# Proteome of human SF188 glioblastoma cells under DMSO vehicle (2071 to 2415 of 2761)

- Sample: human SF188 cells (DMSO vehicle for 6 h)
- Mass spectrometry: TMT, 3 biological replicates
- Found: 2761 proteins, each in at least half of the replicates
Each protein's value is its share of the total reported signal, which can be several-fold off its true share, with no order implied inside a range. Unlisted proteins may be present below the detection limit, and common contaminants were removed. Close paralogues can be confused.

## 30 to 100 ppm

- ABHD17B
- ACADSB
- ACBD3
- ACTR10
- ADD3
- ADK
- AGPAT5
- AKAP13
- AKAP8L
- AKR7A2
- AMPD2
- ANAPC1
- ANK3
- ANKFY1
- AP1B1
- APOE
- APOL2
- ARFIP1
- ARHGAP1
- ARID2
- ARID4B
- ASAH1
- ATP6V0A1
- ATPAF1
- ATXN10
- AURKA
- AURKB
- BNIP1
- BOD1L1
- BPHL
- BRD8
- CAMK2D
- CBX8
- CCDC12
- CCNH
- CD9
- CDC16
- CDH13
- CDK5RAP3
- CDKAL1
- CDKN2A
- CHAF1B
- CHAMP1
- CHCHD4
- CHMP2A
- CHMP5
- CIP2A
- CLASP1
- CLEC2B
- CLTB
- CNPY3
- CNTNAP1
- COL12A1
- COPS7A
- COQ9
- CPNE3
- CSNK1G3
- CUSTOS
- CWC22
- CYBC1
- DAXX
- DCAF1
- DCXR
- DDRGK1
- DDX28
- DECR2
- DHX29
- DHX36
- DHX38
- DIS3
- DLG1
- DNAJB6
- DNAJC1
- DNAJC13
- DNPH1
- DOCK7
- DPF2
- DPP3
- DST
- DYNC1LI1
- DYNC1LI2
- EBP
- EDC4
- EHD2
- EHMT1
- EHMT2
- EIF2AK2
- ENOPH1
- ESYT2
- EXOSC3
- EZH2
- FAM120A
- FAM98B
- FAP
- FAR1
- FCF1
- FDXR
- FHL2
- FMR1
- FNDC3B
- FSAF1
- FTL
- FXN
- FXR2
- GALNT1
- GAPVD1
- GATAD2A
- GGCX
- GIPC1
- GNAQ
- GNL3L
- GOLGA2
- GOLPH3
- GPAA1
- GPKOW
- GRWD1
- GTF2H1
- GTPBP10
- GYG1
- HAT1
- HDAC3
- HDGFL2
- HEBP1
- HELLS
- HMOX1
- HSDL1
- IBA57
- IDI1
- IGF2BP2
- INF2
- INTS4
- INTS9
- IST1
- ITCH
- ITGB5
- ITM2B
- JAGN1
- KAT7
- KDELR1
- KDELR2
- KIF20A
- KIF22
- KIF4A
- KIFC1
- KPNA1
- KYAT3
- L3HYPDH
- LACTB
- LARP4
- LLGL1
- LMF2
- LNPK
- LRRC8A
- LRRFIP1
- LTA4H
- LYPLA2
- MAGED2
- MAP2K3
- MARCHF5
- MCCC1
- MCMBP
- MED1
- MED4
- MFAP1
- MFF
- MICAL2
- MMS19
- MPHOSPH6
- MPHOSPH8
- MSH6
- MSI2
- MTIF2
- MXRA7
- MXRA8
- MYADM
- NANS
- NAXE
- NBAS
- NCAPG
- NCAPG2
- NCOR1
- NCSTN
- NDUFAF7
- NDUFB6
- NDUFV2
- NEXN
- NFS1
- NFXL1
- NFYC
- NIPSNAP3A
- NOA1
- NOL4L
- NOSIP
- NRP1
- NSUN5
- NT5E
- NUDT19
- OGFOD1
- PAFAH1B2
- PAPSS1
- PCID2
- PDK3
- PDSS1
- PDXK
- PEDS1
- PEX11B
- PEX16
- PFN2
- PGP
- PHF10
- PHF14
- PHF3
- PIK3C2A
- PLPP2
- POGLUT1
- POGLUT2
- POLR2D
- POLR3A
- POLR3C
- POM121C
- PPID
- PPIG
- PPIL2
- PPME1
- PPOX
- PPP1R7
- PPP2R2A
- PQBP1
- PRC1
- PRIM1
- PRNP
- PSMD5
- PSMD9
- PSMG4
- PTCD1
- PTGFRN
- PTPA
- PTPN11
- PTPN12
- PTPRA
- PUM2
- PURB
- PXDN
- PYGL
- RAB22A
- RALB
- RANBP6
- RBM15
- RBM26
- RBM7
- RDH14
- RNMT
- RPP25L
- RPP40
- RRP36
- RSF1
- SARS2
- SCAF1
- SCFD2
- SDE2
- SDF2L1
- SEC23IP
- SEC24B
- SEC24C
- SEL1L
- SERINC3
- SGPL1
- SGTA
- SHCBP1
- SKIC3
- SLC19A1
- SLC25A17
- SLC27A4
- SLC29A1
- SLC35B2
- SLC35F6
- SLC44A1
- SLC4A2
- SMARCD1
- SMIM20
- SPAG9
- SPEN
- SPR
- SQLE
- SRPK1
- SSR3
- STK11IP
- STRBP
- STX4
- STX5
- SURF6
- SUZ12
- SVIL
- SWAP70
- TACC3
- TAF6
- TAMM41
- TAP1
- TAPBP
- TASOR
- TCEA1
- TERF2IP
- TEX264
- TFB1M
- TFIP11
- TGFB1
- TIA1
- TIPRL
- TMED1
- TMED3
- TMEM11
- TMEM97
- TMTC3
- TNC
- TNKS1BP1
- TRAM1
- TRIP6
- TSPYL1
- TSSC4
- TXNRD2
- UBA3
- UBE2Z
- UBQLN4
- UBR4
- UFD1
- USP10
- UTP11
- UTP18
- UTP25
- UXS1
- VAMP7
- VASP
- VMA21
- VPS72
- VTI1B
- WDR26
- WDR74
- WDR77
- XPNPEP1
- YEATS4
- YTHDC1
- ZC3H13
- ZNF281
- ZNF687
- ZRANB2